## Mus musculus Pcdha12 (Protocadherin alpha 12)

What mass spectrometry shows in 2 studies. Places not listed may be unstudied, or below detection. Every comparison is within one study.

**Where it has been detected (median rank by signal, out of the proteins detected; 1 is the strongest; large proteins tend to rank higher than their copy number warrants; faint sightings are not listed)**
- cortical neurons	rank 5300 of 8600 (1 study)

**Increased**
- 50 nM rapamycin (40 h) vs DMSO in Ctu1 knockout cells — mouse EPP2 pancreatic cancer cells with doxycycline-induced Cas9 — 1.6× (n=5)
- 50 nM rapamycin (40 h) vs DMSO in Elp3 knockout cells — mouse EPP2 pancreatic cancer cells with doxycycline-induced Cas9 — 1.6× (n=5)